Title: PF3D7_1442900, Protein transport protein SEC7, putative, Plasmodium falciparum [Q8IL42]

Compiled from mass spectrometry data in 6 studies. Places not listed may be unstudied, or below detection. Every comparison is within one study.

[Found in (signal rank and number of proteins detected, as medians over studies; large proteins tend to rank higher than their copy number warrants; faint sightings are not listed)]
- gametocytes; #1400 of 4300 (1 study)
- cultured cells; #1400 of 3800 (2 studies, 1200 to 1700)
- stage V gametocytes; #1200 of 2300 (1 study)
- asexual blood stage (Plasmodium falciparum with Homo sapiens); #2100 of 5900 (1 study)
- cultured cells (Plasmodium falciparum with Homo sapiens); #1500 of 2500 (1 study)

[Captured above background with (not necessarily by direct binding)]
- PfSAMS-GFP-BirA pull-down vs wild-type NF54 control pull-down — streptavidin pull-downs from schizont-stage Plasmodium falciparum NF54 parasites cultured in human erythrocytes — quantified only in PfSAMS BioID (n=3)